# TG 12:0_14:0_16:1

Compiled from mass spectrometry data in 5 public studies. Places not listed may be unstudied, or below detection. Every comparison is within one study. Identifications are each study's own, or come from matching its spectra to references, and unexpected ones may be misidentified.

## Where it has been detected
* Angus cells (Canis lupus familiaris); 1 study
* CMT27 cells (Canis lupus familiaris); 1 study
* OSA8 cells (Canis lupus familiaris); 1 study
* head (Drosophila melanogaster); 1 study
* HCT116 spheroids (Homo sapiens); 1 study
* HT-29 spheroids (Homo sapiens); 1 study
* MIA PaCa-2 cells (Homo sapiens); 1 study
* ear skin (Mus musculus); 1 study
* skeletal muscle (Mus musculus); 1 study